Title: Gpr155 (G protein-coupled receptor 155) in Rattus norvegicus [D3ZWM3]

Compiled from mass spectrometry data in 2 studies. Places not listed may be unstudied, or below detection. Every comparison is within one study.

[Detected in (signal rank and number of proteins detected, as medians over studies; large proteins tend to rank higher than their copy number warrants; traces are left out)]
* submandibular gland — no. 1700 of 4700 (1 study)

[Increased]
* 1 day of differentiation vs undifferentiated myoblasts, in membrane-enriched fraction of rat L6 myoblast cell line differentiated into myotubes: 1.6-fold (n=3)
* 3 days of differentiation vs undifferentiated myoblasts, in membrane-enriched fraction of rat L6 myoblast cell line differentiated into myotubes: 1.8-fold (n=3)
* 7-day myotubes vs undifferentiated myoblasts, in membrane-enriched fraction of rat L6 myoblast cell line differentiated into myotubes: 1.8-fold (n=3)